**Arabidopsis thaliana BOLA2, Protein BOLA2 [Q9FIC3]**

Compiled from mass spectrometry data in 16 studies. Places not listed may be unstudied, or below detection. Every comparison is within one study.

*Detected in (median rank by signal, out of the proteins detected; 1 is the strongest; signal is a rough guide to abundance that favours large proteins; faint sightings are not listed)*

cell suspension culture	no. 2000 of 4800 (1 study)
whole plant	no. 2800 of 7700 (2 studies, 2500 to 3000)
leaf	no. 2000 of 3700 (1 study)
root	no. 2900 of 7600 (3 studies, 2400 to 4900)
seedling	no. 2600 of 5400 (5 studies, 1300 to 4200)
cultured cells	no. 2700 of 5100 (2 studies, 2200 to 3200)
seed	no. 3800 of 7800 (1 study)
shoot	no. 3900 of 6100 (2 studies, 3700 to 4100)

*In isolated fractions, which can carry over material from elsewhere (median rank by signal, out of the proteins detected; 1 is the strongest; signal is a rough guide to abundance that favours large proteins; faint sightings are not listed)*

cell suspension culture, soluble fraction	no. 1100 of 6000 (1 study)